## Excess cysteine versus normal cysteine in human SKBR3 breast cancer cells [1-253 of 506]

SKBR3 HER2-amplified breast cancer cells were grown for 24 h in a defined medium with 4 mM cysteine, ten times the usual level, and were compared with cells in the same medium at the normal level. Cysteine feeds glutathione, taurine and sulfate synthesis. In culture medium, high levels of cysteine oxidize readily and can impose redox stress.

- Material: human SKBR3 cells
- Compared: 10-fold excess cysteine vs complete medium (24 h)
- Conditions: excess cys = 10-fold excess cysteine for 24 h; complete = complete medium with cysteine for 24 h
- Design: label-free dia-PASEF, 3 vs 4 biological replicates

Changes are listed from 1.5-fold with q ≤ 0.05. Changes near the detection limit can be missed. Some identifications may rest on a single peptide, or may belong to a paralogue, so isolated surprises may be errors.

Of 5414 proteins tested, 187 were higher and 319 lower in “excess cys” than in “complete”.

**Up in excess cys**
- SDCBP2 – Syntenin-2 [Q9H190] [19-fold]
- DUSP4 – Dual specificity protein phosphatase 4 [Q13115] [9.2-fold]
- IFRD1 – Interferon-related developmental regulator 1 [O00458] [5.6-fold]
- GLRX – Glutaredoxin-1 [P35754] [4.8-fold]
- FAM25A/FAM25C/FAM25G – Protein FAM25A [B3EWG3] [4.6-fold]
- CHCHD2 – Coiled-coil-helix-coiled-coil-helix domain-containing protein 2 [Q9Y6H1] [4-fold]
- CRYBG2 – Beta/gamma crystallin domain-containing protein 2 [Q8N1P7] [3.8-fold]
- GLS – Glutaminase kidney isoform, mitochondrial [O94925] [3.7-fold]
- TNFRSF12A – Tumor necrosis factor receptor superfamily member 12A [Q9NP84] [3.6-fold]
- MZB1 – Marginal zone B- and B1-cell-specific protein [Q8WU39] [3.5-fold]
- ARL15 – ADP-ribosylation factor-like protein 15 [Q9NXU5] [3.4-fold]
- NAB2 – NGFI-A-binding protein 2 [Q15742] [3.3-fold]
- SRXN1 – Sulfiredoxin-1 [Q9BYN0] [3.3-fold]
- FNDC3B – Fibronectin type III domain-containing protein 3B [Q53EP0] [3.1-fold]
- SERPINB8 – Serpin B8 [P50452] [3.1-fold]
- FAM219A – Protein FAM219A [Q8IW50] [2.9-fold]
- GLRX2 – Glutaredoxin-2, mitochondrial [Q9NS18] [2.9-fold]
- ASNS – Asparagine synthetase [glutamine-hydrolyzing] [P08243] [2.8-fold]
- CD63 – CD63 antigen [P08962] [2.8-fold]
- SCEL – Sciellin [O95171] [2.8-fold]
- CASP4 – Caspase-4 [P49662] [2.7-fold]
- SDCBP – Syntenin-1 [O00560] [2.6-fold]
- CEBPB – CCAAT/enhancer-binding protein beta [P17676] [2.6-fold]
- AGR2 – Anterior gradient protein 2 homolog [O95994] [2.6-fold]
- PRNP – Major prion protein [P04156] [2.5-fold]
- FOSB – Protein FosB [P53539] [2.5-fold]
- CDKN2A – Cyclin-dependent kinase inhibitor 2A [P42771] [2.4-fold]
- OSER1 – Oxidative stress-responsive serine-rich protein 1 [Q9NX31] [2.4-fold]
- CALB2 – Calretinin [P22676] [2.4-fold]
- FDPS – Farnesyl pyrophosphate synthase [P14324] [2.4-fold]
- CTSL – Procathepsin L [P07711] [2.4-fold]
- FKBP14 – Peptidyl-prolyl cis-trans isomerase FKBP14 [Q9NWM8] [2.4-fold]
- ITPKC – Inositol-trisphosphate 3-kinase C [Q96DU7] [2.3-fold]
- RIOK3 – Serine/threonine-protein kinase RIO3 [O14730] [2.3-fold]
- TOMM5 – Mitochondrial import receptor subunit TOM5 homolog [Q8N4H5] [2.3-fold]
- KIAA1191 – Putative monooxygenase p33MONOX [Q96A73] [2.3-fold]
- MALSU1 – Mitochondrial assembly of ribosomal large subunit protein 1 [Q96EH3] [2.2-fold]
- BCL10 – B-cell lymphoma/leukemia 10 [O95999] [2.2-fold]
- JUNB – Transcription factor JunB [P17275] [2.2-fold]
- SQSTM1 – Sequestosome-1 [Q13501] [2.2-fold]
- DAPP1 – Dual adapter for phosphotyrosine and 3-phosphotyrosine and 3-phosphoinositide [Q9UN19] [2.2-fold]
- CPEB4 – Cytoplasmic polyadenylation element-binding protein 4 [Q17RY0] [2.2-fold]
- UFM1 – Ubiquitin-fold modifier 1 [P61960] [2.1-fold]
- PSAT1 – Phosphoserine aminotransferase [Q9Y617] [2.1-fold]
- TMEM40 – Transmembrane protein 40 [Q8WWA1] [2.1-fold]
- DYNLT3 – Dynein light chain Tctex-type 3 [P51808] [2.1-fold]
- MAFF – Transcription factor MafF [Q9ULX9] [2.1-fold]
- TGIF1 – Homeobox protein TGIF1 [Q15583] [2.1-fold]
- NUDT22 – Uridine diphosphate glucose pyrophosphatase NUDT22 [Q9BRQ3] [2.1-fold]
- ZFAND5 – AN1-type zinc finger protein 5 [O76080] [2.1-fold]
- ANXA1 – Annexin A1 [P04083] [2-fold]
- DNAJB4 – DnaJ homolog subfamily B member 4 [Q9UDY4] [2-fold]
- AMOTL2 – Angiomotin-like protein 2 [Q9Y2J4] [2-fold]
- CCDC97 – Coiled-coil domain-containing protein 97 [Q96F63] [2-fold]
- SFN – 14-3-3 protein sigma [P31947] [2-fold]
- BAG3 – BAG family molecular chaperone regulator 3 [O95817] [2-fold]
- FAM177A1 – Protein FAM177A1 [Q8N128] [2-fold]
- TIMP2 – Metalloproteinase inhibitor 2 [P16035] [2-fold]
- FAM222B – Protein FAM222B [Q8WU58] [2-fold]
- RBM4B – RNA-binding protein 4B [Q9BQ04] [2-fold]
- ALG13 – UDP-N-acetylglucosamine transferase subunit ALG13 [Q9NP73] [2-fold]
- AHR – Aryl hydrocarbon receptor [P35869] [2-fold]
- RAB31 – Ras-related protein Rab-31 [Q13636] [1.9-fold]
- FBXO7 – F-box only protein 7 [Q9Y3I1] [1.9-fold]
- TAX1BP1 – Tax1-binding protein 1 [Q86VP1] [1.9-fold]
- WBP2 – WW domain-binding protein 2 [Q969T9] [1.9-fold]
- SLC39A10 – Zinc transporter ZIP10 [Q9ULF5] [1.9-fold]
- LARP1B – La-related protein 1B [Q659C4] [1.9-fold]
- LRRK1 – Leucine-rich repeat serine/threonine-protein kinase 1 [Q38SD2] [1.9-fold]
- H2AC20/H2AC18/H2AC4/… – Histone H2A type 2-C [Q16777] [1.9-fold]
- H3C1/H3-3A/H3-4/… – Histone H3.1 [P68431] [1.9-fold]
- ZFAND6 – AN1-type zinc finger protein 6 [Q6FIF0] [1.9-fold]
- GATD1 – Glutamine amidotransferase-like class 1 domain-containing protein 1 [Q8NB37] [1.8-fold]
- CCDC186 – Coiled-coil domain-containing protein 186 [Q7Z3E2] [1.8-fold]
- CTCF – Transcriptional repressor CTCF [P49711] [1.8-fold]
- SNX9 – Sorting nexin-9 [Q9Y5X1] [1.8-fold]
- FAM107B – Protein FAM107B [Q9H098] [1.8-fold]
- FOSL2 – Fos-related antigen 2 [P15408] [1.8-fold]
- TMF1 – TATA element modulatory factor [P82094] [1.8-fold]
- GCLM – Glutamate--cysteine ligase regulatory subunit [P48507] [1.8-fold]
- ISG20 – Interferon-stimulated gene 20 kDa protein [Q96AZ6] [1.8-fold]
- PARD6B – Partitioning defective 6 homolog beta [Q9BYG5] [1.8-fold]
- CCDC86 – Coiled-coil domain-containing protein 86 [Q9H6F5] [1.8-fold]
- MAFG – Transcription factor MafG [O15525] [1.8-fold]
- CDR2 – Cerebellar degeneration-related protein 2 [Q01850] [1.8-fold]
- CDKN1B – Cyclin-dependent kinase inhibitor 1B [P46527] [1.8-fold]
- H4C1 – Histone H4 [P62805] [1.8-fold]
- AAMP – Angio-associated migratory cell protein [Q13685] [1.8-fold]
- CD55 – Complement decay-accelerating factor [P08174] [1.8-fold]
- NAV2 – Neuron navigator 2 [Q8IVL1] [1.8-fold]
- LZTFL1 – Leucine zipper transcription factor-like protein 1 [Q9NQ48] [1.7-fold]
- SDC4 – Syndecan-4 [P31431] [1.7-fold]
- ZNF622 – Cytoplasmic 60S subunit biogenesis factor ZNF622 [Q969S3] [1.7-fold]
- TXNDC9 – Thioredoxin domain-containing protein 9 [O14530] [1.7-fold]
- PSPH – Phosphoserine phosphatase [P78330] [1.7-fold]
- DPH3 – Diphthamide biosynthesis protein 3 [Q96FX2] [1.7-fold]
- HRAS – GTPase HRas [P01112] [1.7-fold]
- SNAP23 – Synaptosomal-associated protein 23 [O00161] [1.7-fold]
- UBE2D1/UBE2D4 – Ubiquitin-conjugating enzyme E2 D1 [P51668] [1.7-fold]
- CIAO1 – Probable cytosolic iron-sulfur protein assembly protein CIAO1 [O76071] [1.7-fold]
- CCZ1B/CCZ1 – Vacuolar fusion protein CCZ1 homolog B [P86790] [1.7-fold]
- LMCD1 – LIM and cysteine-rich domains protein 1 [Q9NZU5] [1.7-fold]
- MANF – Mesencephalic astrocyte-derived neurotrophic factor [P55145] [1.7-fold]
- GMPPA – Mannose-1-phosphate guanylyltransferase regulatory subunit alpha [Q96IJ6] [1.7-fold]
- EIF1 – Eukaryotic translation initiation factor 1 [P41567] [1.7-fold]
- MRTO4 – mRNA turnover protein 4 homolog [Q9UKD2] [1.7-fold]
- ZNF143 – Zinc finger protein 143 [P52747] [1.7-fold]
- UBE2B – Ubiquitin-conjugating enzyme E2 B [P63146] [1.7-fold]
- ZNF384 – Zinc finger protein 384 [Q8TF68] [1.7-fold]
- HMGN2/HMGN3 – Non-histone chromosomal protein HMG-17 [P05204] [1.7-fold]
- NEPRO – Nucleolus and neural progenitor protein [Q6NW34] [1.7-fold]
- HDHD3 – Haloacid dehalogenase-like hydrolase domain-containing protein 3 [Q9BSH5] [1.6-fold]
- GOSR2 – Golgi SNAP receptor complex member 2 [O14653] [1.6-fold]
- EIF6 – Eukaryotic translation initiation factor 6 [P56537] [1.6-fold]
- CHP1 – Calcineurin B homologous protein 1 [Q99653] [1.6-fold]
- JMJD1C – Probable JmjC domain-containing histone demethylation protein 2C [Q15652] [1.6-fold]
- SP6 – Transcription factor Sp6 [Q3SY56] [1.6-fold]
- REPS2 – RalBP1-associated Eps domain-containing protein 2 [Q8NFH8] [1.6-fold]
- PBDC1 – Protein PBDC1 [Q9BVG4] [1.6-fold]
- NUDT5 – ADP-sugar pyrophosphatase [Q9UKK9] [1.6-fold]
- MEA1 – Male-enhanced antigen 1 [Q16626] [1.6-fold]
- HMGCS1 – Hydroxymethylglutaryl-CoA synthase, cytoplasmic [Q01581] [1.6-fold]

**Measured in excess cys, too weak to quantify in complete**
- FAM184A – Protein FAM184A [Q8NB25] [3/3 replicates]
- FOS – Protein c-Fos [P01100] [3/3 replicates]
- CDKN1A – Cyclin-dependent kinase inhibitor 1 [P38936] [3/3 replicates]
- FAM83G – Protein FAM83G [A6ND36] [3/3 replicates]
- ITGA5 – Integrin alpha-5 [P08648] [3/3 replicates]

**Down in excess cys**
- MT2A – Metallothionein-2 [P02795] [14-fold]
- TGFB3 – Transforming growth factor beta-3 proprotein [P10600] [4.8-fold]
- ELAPOR1 – Endosome/lysosome-associated apoptosis and autophagy regulator 1 [Q6UXG2] [4.1-fold]
- UNC93B1 – Protein unc-93 homolog B1 [Q9H1C4] [4.1-fold]
- ZNF446 – Zinc finger protein 446 [Q9NWS9] [4-fold]
- ECE1 – Endothelin-converting enzyme 1 [P42892] [3.9-fold]
- ZNF629 – Zinc finger protein 629 [Q9UEG4] [3.8-fold]
- MEN1 – Menin [O00255] [3.7-fold]
- ZWINT – Outer kinetochore KNL1 complex subunit ZWINT [O95229] [3.5-fold]
- ITGB4 – Integrin beta-4 [P16144] [3.5-fold]
- PPP1R12B – Protein phosphatase 1 regulatory subunit 12B [O60237] [3.4-fold]
- SAMD1 – Sterile alpha motif domain-containing protein 1 [Q6SPF0] [3.3-fold]
- CXXC5 – CXXC-type zinc finger protein 5 [Q7LFL8] [3.2-fold]
- CPD – Carboxypeptidase D [O75976] [3.1-fold]
- MTCL2 – Microtubule cross-linking factor 2 [O94964] [3.1-fold]
- NUSAP1 – Nucleolar and spindle-associated protein 1 [Q9BXS6] [3-fold]
- MLH1 – DNA mismatch repair protein Mlh1 [P40692] [3-fold]
- TFF3 – Trefoil factor 3 [Q07654] [3-fold]
- PCLAF – PCNA-associated factor [Q15004] [3-fold]
- CRACR2B – EF-hand calcium-binding domain-containing protein 4A [Q8N4Y2] [3-fold]
- CCNB2 – G2/mitotic-specific cyclin-B2 [O95067] [3-fold]
- SORL1 – Sortilin-related receptor [Q92673] [2.9-fold]
- UBR7 – Putative E3 ubiquitin-protein ligase UBR7 [Q8N806] [2.9-fold]
- TIPIN – TIMELESS-interacting protein [Q9BVW5] [2.9-fold]
- CENPF – Centromere protein F [P49454] [2.8-fold]
- TSC22D3 – TSC22 domain family protein 3 [Q99576] [2.8-fold]
- KIFC1 – Kinesin-like protein KIFC1 [Q9BW19] [2.8-fold]
- DSP – Desmoplakin [P15924] [2.8-fold]
- RBPMS – RNA-binding protein with multiple splicing [Q93062] [2.8-fold]
- GPSM2 – G-protein-signaling modulator 2 [P81274] [2.7-fold]
- AAMDC – Mth938 domain-containing protein [Q9H7C9] [2.7-fold]
- ZC3H7A – Zinc finger CCCH domain-containing protein 7A [Q8IWR0] [2.7-fold]
- PTTG1 – Securin [O95997] [2.7-fold]
- TGFBR1 – TGF-beta receptor type-1 [P36897] [2.7-fold]
- CCDC106 – Coiled-coil domain-containing protein 106 [Q9BWC9] [2.7-fold]
- RLF – Zinc finger protein Rlf [Q13129] [2.6-fold]
- UBR3 – E3 ubiquitin-protein ligase UBR3 [Q6ZT12] [2.6-fold]
- EEF2K – Eukaryotic elongation factor 2 kinase [O00418] [2.6-fold]
- IMMT – MICOS complex subunit MIC60 [Q16891] [2.6-fold]
- SUN2 – SUN domain-containing protein 2 [Q9UH99] [2.5-fold]
- CASP2 – Caspase-2 [P42575] [2.5-fold]
- RACGAP1 – Rac GTPase-activating protein 1 [Q9H0H5] [2.4-fold]
- ECT2 – Protein ECT2 [Q9H8V3] [2.4-fold]
- HOXC13 – Homeobox protein Hox-C13 [P31276] [2.4-fold]
- OXLD1 – Oxidoreductase-like domain-containing protein 1 [Q5BKU9] [2.4-fold]
- ZNF574 – Zinc finger protein 574 [Q6ZN55] [2.4-fold]
- AURKA – Aurora kinase A [O14965] [2.4-fold]
- HMG20B – SWI/SNF-related matrix-associated actin-dependent regulator of chromatin subfamily E member 1-related [Q9P0W2] [2.4-fold]
- RNF168 – E3 ubiquitin-protein ligase RNF168 [Q8IYW5] [2.4-fold]
- TOP2A – DNA topoisomerase 2-alpha [P11388] [2.4-fold]
- TRIM65 – E3 ubiquitin-protein ligase TRIM65 [Q6PJ69] [2.4-fold]
- S100A1 – Protein S100-A1 [P23297] [2.3-fold]
- MROH6 – Maestro heat-like repeat-containing protein family member 6 [A6NGR9] [2.3-fold]
- EFEMP1 – EGF-containing fibulin-like extracellular matrix protein 1 [Q12805] [2.3-fold]
- ERAL1 – GTPase Era, mitochondrial [O75616] [2.3-fold]
- ZNF48 – Zinc finger protein 48 [Q96MX3] [2.3-fold]
- RMI2 – RecQ-mediated genome instability protein 2 [Q96E14] [2.3-fold]
- FLOT1 – Flotillin-1 [O75955] [2.3-fold]
- ITGB5 – Integrin beta-5 [P18084] [2.3-fold]
- SYNE2 – Nesprin-2 [Q8WXH0] [2.3-fold]
- KANK2 – KN motif and ankyrin repeat domain-containing protein 2 [Q63ZY3] [2.2-fold]
- TRIM24 – Transcription intermediary factor 1-alpha [O15164] [2.2-fold]
- POGZ – Pogo transposable element with ZNF domain [Q7Z3K3] [2.2-fold]
- ROCK1 – Rho-associated protein kinase 1 [Q13464] [2.2-fold]
- PBX1 – Pre-B-cell leukemia transcription factor 1 [P40424] [2.2-fold]
- MCM4 – DNA replication licensing factor MCM4 [P33991] [2.2-fold]
- EHMT1 – Histone-lysine N-methyltransferase EHMT1 [Q9H9B1] [2.2-fold]
- P4HA1 – Prolyl 4-hydroxylase subunit alpha-1 [P13674] [2.2-fold]
- CHD1L – Chromodomain-helicase-DNA-binding protein 1-like [Q86WJ1] [2.2-fold]
- PKMYT1 – Membrane-associated tyrosine- and threonine-specific cdc2-inhibitory kinase [Q99640] [2.2-fold]
- FLOT2 – Flotillin-2 [Q14254] [2.2-fold]
- NCAPD3 – Condensin-2 complex subunit D3 [P42695] [2.2-fold]
- NSD3 – Histone-lysine N-methyltransferase NSD3 [Q9BZ95] [2.2-fold]
- GMNN – Geminin [O75496] [2.2-fold]
- CIT – Citron Rho-interacting kinase [O14578] [2.1-fold]
- PPP1R21 – Protein phosphatase 1 regulatory subunit 21 [Q6ZMI0] [2.1-fold]
- ZNF385A – Zinc finger protein 385A [Q96PM9] [2.1-fold]
- TPX2 – Targeting protein for Xklp2 [Q9ULW0] [2.1-fold]
- TPRN – Taperin [Q4KMQ1] [2.1-fold]
- UBTF – Nucleolar transcription factor 1 [P17480] [2.1-fold]
- ATAD3A – ATPase family AAA domain-containing protein 3A [Q9NVI7] [2.1-fold]
- KIF22 – Kinesin-like protein KIF22 [Q14807] [2.1-fold]
- REPIN1 – DNA-binding protein REPIN1 [Q9BWE0] [2.1-fold]
- INCENP – Inner centromere protein [Q9NQS7] [2.1-fold]
- NDUFS6 – NADH dehydrogenase [ubiquinone] iron-sulfur protein 6, mitochondrial [O75380] [2.1-fold]
- MCM6 – DNA replication licensing factor MCM6 [Q14566] [2.1-fold]
- FGD3 – FYVE, RhoGEF and PH domain-containing protein 3 [Q5JSP0] [2.1-fold]
- ZNF22 – Zinc finger protein 22 [P17026] [2.1-fold]
- CDCA8 – Borealin [Q53HL2] [2.1-fold]
- MSRB2 – Methionine-R-sulfoxide reductase B2, mitochondrial [Q9Y3D2] [2.1-fold]
- MKI67 – Proliferation marker protein Ki-67 [P46013] [2.1-fold]
- ZKSCAN1 – Zinc finger protein with KRAB and SCAN domains 1 [P17029] [2-fold]
- ERBB3 – Receptor tyrosine-protein kinase erbB-3 [P21860] [2-fold]
- NOTCH2 – Neurogenic locus notch homolog protein 2 [Q04721] [2-fold]
- CADM1 – Cell adhesion molecule 1 [Q9BY67] [2-fold]
- CCDC88C – Protein Daple [Q9P219] [2-fold]
- ATAD3B – ATPase family AAA domain-containing protein 3B [Q5T9A4] [2-fold]
- ISCA2 – Iron-sulfur cluster assembly 2 homolog, mitochondrial [Q86U28] [2-fold]
- ADAM15 – Disintegrin and metalloproteinase domain-containing protein 15 [Q13444] [2-fold]
- ROCK2 – Rho-associated protein kinase 2 [O75116] [2-fold]
- NDUFS4 – NADH dehydrogenase [ubiquinone] iron-sulfur protein 4, mitochondrial [O43181] [2-fold]
- KIF11 – Kinesin-like protein KIF11 [P52732] [2-fold]
- TSEN54 – tRNA-splicing endonuclease subunit Sen54 [Q7Z6J9] [2-fold]
- MLLT6 – Protein AF-17 [P55198] [2-fold]
- BIRC5 – Baculoviral IAP repeat-containing protein 5 [O15392] [2-fold]
- TDP1 – Tyrosyl-DNA phosphodiesterase 1 [Q9NUW8] [2-fold]
- FCHO2 – F-BAR domain only protein 2 [Q0JRZ9] [1.9-fold]
- UBE2C – Ubiquitin-conjugating enzyme E2 C [O00762] [1.9-fold]
- CDCA3 – Cell division cycle-associated protein 3 [Q99618] [1.9-fold]
- ERBB2 – Receptor tyrosine-protein kinase erbB-2 [P04626] [1.9-fold]
- FDX2 – Ferredoxin-2, mitochondrial [Q6P4F2] [1.9-fold]
- UBE2T – Ubiquitin-conjugating enzyme E2 T [Q9NPD8] [1.9-fold]
- SPTBN1 – Spectrin beta chain, non-erythrocytic 1 [Q01082] [1.9-fold]
- DUS1L – tRNA-dihydrouridine(16/17) synthase [NAD(P)(+)]-like [Q6P1R4] [1.9-fold]
- COBL – Protein cordon-bleu [O75128] [1.9-fold]
- LAGE3 – EKC/KEOPS complex subunit LAGE3 [Q14657] [1.9-fold]
- ARID2 – AT-rich interactive domain-containing protein 2 [Q68CP9] [1.9-fold]
- SLBP – Histone RNA hairpin-binding protein [Q14493] [1.9-fold]
- CDCA2 – Cell division cycle-associated protein 2 [Q69YH5] [1.9-fold]
- PKIA – cAMP-dependent protein kinase inhibitor alpha [P61925] [1.9-fold]
- KLRG2 – Killer cell lectin-like receptor subfamily G member 2 [A4D1S0] [1.9-fold]
- NDUFA2 – NADH dehydrogenase [ubiquinone] 1 alpha subcomplex subunit 2 [O43678] [1.9-fold]

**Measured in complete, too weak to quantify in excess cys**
- TOMM6 – Mitochondrial import receptor subunit TOM6 homolog [Q96B49] [4/4 replicates]
- CREB3L4 – Cyclic AMP-responsive element-binding protein 3-like protein 4 [Q8TEY5] [4/4 replicates]
- NDUFA6 – NADH dehydrogenase [ubiquinone] 1 alpha subcomplex subunit 6 [P56556] [4/4 replicates]
- TTC36 – Tetratricopeptide repeat protein 36 [A6NLP5] [4/4 replicates]

Redox-related proteins rise under excess cysteine: sulfiredoxin-1 and glutaredoxins 1 and 2, together with the oxidative stress-responsive protein OSER1. At the same time, many mitotic and DNA replication proteins fall (CCNB2, CENPF, KIFC1, NUSAP1, PCLAF, ZWINT), while the CDK inhibitors CDKN1A (detected only with excess cysteine) and CDKN2A increase, which points to slowed proliferation. Metallothionein-2 drops sharply.